Title: Metabolites and lipids detected in human thyroid cancer cell lines

Human thyroid cancer cell lines were grown untreated and profiled by liquid chromatography–mass spectrometry for polar metabolites and lipids. The group includes anaplastic, papillary and follicular carcinoma lines, as well as the medullary carcinoma line TT, which arises from calcitonin-producing C cells rather than follicular cells.

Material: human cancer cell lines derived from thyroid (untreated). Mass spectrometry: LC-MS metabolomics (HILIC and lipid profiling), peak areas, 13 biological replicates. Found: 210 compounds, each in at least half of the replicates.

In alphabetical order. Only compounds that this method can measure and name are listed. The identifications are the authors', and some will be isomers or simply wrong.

• 1-Methylnicotinamide
• 2'-Deoxyadenosine
• 2'-Deoxycytidine
• 2-Aminoadipic acid
• 2-Hydroxybutyric acid
• 2-Hydroxyglutaric acid
• 2-Oxoglutaric acid
• 3-Methyladipic acid or Pimelic acid
• 3-Phosphoglyceric acid
• 4-Pyridoxic acid
• 5-Hydroxyindoleacetic acid
• 6-Phosphogluconic acid
• Acetylcholine
• Acetylglycine
• Aconitic acid
• Adenine
• Adenosine
• Adipic acid
• Alanine
• Allantoin
• AMP
• Anserine
• Anthranilic acid
• Arginine
• Asparagine
• Aspartic acid
• beta-Alanine
• Betaine
• Butyrylcarnitine or Isobutyrylcarnitine
• cAMP
• CAR 12:0
• CAR 18:0
• CAR 20:4
• CAR 2:0
• CAR 3:0
• CAR 3:0;DC
• CAR 6:0
• Carnitine
• Carnosine
• CE 14:0
• CE 16:0
• CE 16:1
• CE 18:0
• CE 18:1
• CE 18:2
• CE 18:3
• CE 20:3
• CE 20:4
• CE 20:5
• CE 22:6
• Choline
• Citric acid
• Citrulline
• CMP
• Creatine
• Creatinine
• Cystathionine
• Cytidine
• dCMP
• DG 34:1
• DG 34:2
• DG 36:1
• DG 36:2
• Dihydroxyacetone phosphate or Glyceraldehyde 3-phosphate
• Dimethylglycine
• Erythrose 4-phosphate
• Fumaric acid or Maleic acid or 2-Oxoisovaleric acid
• GABA
• Gamma-butyrobetaine
• Glucuronic acid
• Glutamic acid
• Glutamine
• Glutathione
• Glutathione disulfide
• Glycerol 3-phosphate
• Glycerophosphocholine
• Glycine
• GMP
• Guanosine
• Heptanoylcarnitine
• Hexose
• Hexose phosphate
• Histidine
• Homocysteine
• Hydroxyproline
• Hypoxanthine
• Inosine
• Inositol
• Isocitric acid
• Isoleucine
• Kynurenic acid
• Kynurenine
• Lactic acid
• Leucine
• LPC 14:0
• LPC 16:0
• LPC 16:1
• LPC 18:0
• LPC 18:1
• LPC 18:2
• LPC 20:3
• LPC 20:4
• LPC 22:6
• LPE 16:0
• LPE 18:0
• LPE 18:1
• LPE 20:4
• LPE 22:6
• Lysine
• Malic acid
• Malondialdehyde
• Methionine
• Methionine sulfoxide
• N-Carbamoyl-beta-alanine
• NAD+
• NADP+
• Nicotinamide
• NMMA
• Ornithine
• Oxalic acid
• Pantothenic acid
• PC 32:0
• PC 32:1
• PC 32:2
• PC 34:1
• PC 34:2
• PC 34:3
• PC 34:4
• PC 36:1
• PC 36:2
• PC 36:3
• PC 36:4
• PC 38:2
• PC 38:4
• PC 38:5
• PC 38:6
• PC 40:6
• Phenylalanine
• Phosphocreatine
• Phosphoenolpyruvic acid
• Proline
• Putrescine
• Pyroglutamic acid
• Ribose 5-phosphate or Ribulose 5-phosphate
• S-Adenosylhomocysteine
• Sarcosine
• Serine
• Serotonin
• SM 34:1;O2
• SM 34:2;O2
• SM 40:1;O2
• SM with a 14:0 acyl chain
• SM with a 18:0 acyl chain
• SM with a 18:1 acyl chain
• SM with a 18:2 acyl chain
• SM with a 22:1 acyl chain
• SM with a 24:0 acyl chain
• SM with a 24:1 acyl chain
• Sorbitol
• Succinic acid or Methylmalonic acid
• Symmetric dimethylarginine or Asymmetric dimethylarginine
• Taurine
• TG 46:0
• TG 46:1
• TG 46:2
• TG 48:0
• TG 48:1
• TG 48:2
• TG 48:3
• TG 50:0
• TG 50:1
• TG 50:2
• TG 50:3
• TG 52:1
• TG 52:2
• TG 52:3
• TG 52:4
• TG 52:5
• TG 54:1
• TG 54:2
• TG 54:3
• TG 54:4
• TG 54:5
• TG 54:6
• TG 54:7
• TG 56:2
• TG 56:3
• TG 56:4
• TG 56:5
• TG 56:6
• TG 56:7
• TG 56:8
• TG 58:6
• TG 58:7
• TG 58:8
• Thiamine
• Threonine
• Thymidine
• Thymine
• Tryptophan
• Tyrosine
• UDP-galactose or UDP-glucose
• UMP
• Uracil
• Uric acid
• Uridine
• Valerylcarnitine or Isovalerylcarnitine or 2-Methylbutyroylcarnitine
• Valine
• Xanthine
• Xanthosine

The list comes from a targeted panel covering central carbon metabolism, amino acids, nucleotides, carnitines and membrane and storage lipids.